**MIC60 – MICOS complex subunit MIC60, mitochondrial in Arabidopsis thaliana**

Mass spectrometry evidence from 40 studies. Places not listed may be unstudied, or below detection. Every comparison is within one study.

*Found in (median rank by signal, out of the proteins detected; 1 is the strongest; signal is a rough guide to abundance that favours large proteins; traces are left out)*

  mature pollen  rank 700 of 3700 (1 study)
  cultured cells  rank 1200 of 3500 (3 studies, 490 to 1500)
  root  rank 1800 of 6600 (5 studies, 1600 to 3600)
  cell suspension culture  rank 1500 of 4800 (1 study)
  seedling  rank 1700 of 4700 (11 studies, middle half 1200 to 2300)
  rosette  rank 1700 of 4600 (2 studies, 1400 to 2000)
  leaf  rank 1600 of 3700 (3 studies, 1400 to 1800)
  seed  rank 2500 of 7800 (1 study)
  whole plant  rank 2000 of 4600 (5 studies, 1300 to 2700)
  dry seed  rank 1700 of 2800 (1 study)
  shoot  rank 2400 of 5200 (4 studies, 2000 to 4100)
  leaf epidermis (Arabidopsis thaliana with Fusarium graminearum)  rank 2000 of 3600 (1 study)
  leaf epidermis  rank 2200 of 3700 (1 study)

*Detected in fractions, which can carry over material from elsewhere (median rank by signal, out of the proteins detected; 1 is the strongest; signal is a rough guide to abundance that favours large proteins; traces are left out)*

  root, plasma membrane  rank 200 of 4800 (1 study)
  chloroplasts  rank 710 of 3700 (1 study)
  inflorescence, nuclei-enriched extract  rank 860 of 3200 (1 study)
  seed, polysomes  rank 1200 of 5300 (1 study)

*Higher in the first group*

  leaves of hydroponically grown Arabidopsis thaliana plants carrying dexamethasone-inducible Agrobacterium ipt (DEX:IPT); cold (5 °C, 7 days) in the dark vs 20 °C at standard light, both with dexamethasone: 4.9×
  seedlings of Arabidopsis thaliana Col-0; 150 mM NaCl for 2 days vs untreated, in Col-0: 2.3× (n=3)

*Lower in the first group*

  whole seedlings of Arabidopsis thaliana Col-0 grown 3 days in the dark; 96 h white light vs 0 h (etiolated): 1.6× (n=3)

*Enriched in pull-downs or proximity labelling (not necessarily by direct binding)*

  streptavidin pull-downs of biotinylated proteins from Arabidopsis thaliana seedlings; Turbo-FMT pull-down vs Turbo-YFP pull-down: quantified only in Turbo-FMT (n=3)